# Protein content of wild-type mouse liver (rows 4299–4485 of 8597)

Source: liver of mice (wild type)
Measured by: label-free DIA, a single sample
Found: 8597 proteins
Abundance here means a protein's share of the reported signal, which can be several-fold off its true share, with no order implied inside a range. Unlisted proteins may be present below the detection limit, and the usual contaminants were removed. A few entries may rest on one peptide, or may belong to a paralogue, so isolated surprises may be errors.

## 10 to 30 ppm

Aaas
Abcg5
Abhd18
Acyp2
Adam15
Adck1
Ak1
Alms1
Angptl3
Ankrd13a
Ap3s2
Arf2
Arih2
Atg16l1
Atp7b
Atpaf1
Bacc1
Bin1
Bop1
C19orf25
C1d
Cachd1
Cbfb
Ccdc6
Cd34
Cdk11b
Cds2
Cfap74
Chid1
Chrac1
Ciao3
Cideb
Cnot3
Col3a1
Col6a1
Commd1
Crlf3
Csf1r
Ctnna2
Ctps1
Cwc27
Cyb5r1
D2hgdh
Dda1
Ddx24
Depdc7
Dtd1
Dyrk1a
Eif2ak3
Elapor2
Elmo3
Elovl1
Elp2
Elp4
Epha7
Ergic2
F11
F7
F9
Fermt1
Flvcr2
Fmnl1
Fnbp4
Gatad2a
Gga2
Gmds
Gnai3
Golt1b
Gosr1
Gpr89
Grb14
Grcc10
Gripap1
Grk2
Gtpbp1
Heatr3
Helz2
Hfe
Hikeshi
Hsdl1
Hspbp1
Ifi203
Inpp5a
Ints1
Irf2bp2
Jmjd6
Lamtor2
Lgr6
Lifr
Lnpep
Ltn1
Lyar
Mb
Mcoln3
Mcrip2
Med17
Mettl17
Mndal
Mpzl2
Mrps25
Mst1
Mthfd1l
Naa35
Ncapg2
Ndufaf5
Ndufaf7
Nek6
Nemf
Nfia
Niban1
Nifk
Nol6
Nop14
Nrbp1
Ntaq1
Nup43
Nup85
Orc5
Ormdl2
Ig heavy chain V region 6.96 (P18528)
P2rx4
Paox
Pard6g
Pde3b
Pf4
Phaf1
Pip4k2a
Pip4k2b
Plcb3
Ppil2
Ppp2r5c
Ppp3cb
Prpf40b
Ptpn23
Ptrhd1
Pygm
Rab4a
Rab4b
Rabgef1
Rars2
Rbm22
Rbms1
Retreg3
Rrp7a
Scaf8
Sdc1
Serpina3n
Serpina7
Slc25a25
Slc30a9
Slc35f6
Slc44a2
Smad4
Smarca2
Smndc1
Snrpb2
Snx18
St3gal4
St6gal1
Stab1
Stat5a
Strip1
Sun2
Svep1
Tcaf1
Tdrd7
Tec
Tfeb
Tle1
Tmbim6
Tmem147
Tmem53
Tnk2
Tns3
Trim56
Tsc2
Txlng
Usp39
Vil1
Vma22
Wdr26
Wdtc1
Yap1
Yipf3
Yipf6
Zdhhc5
Zmiz1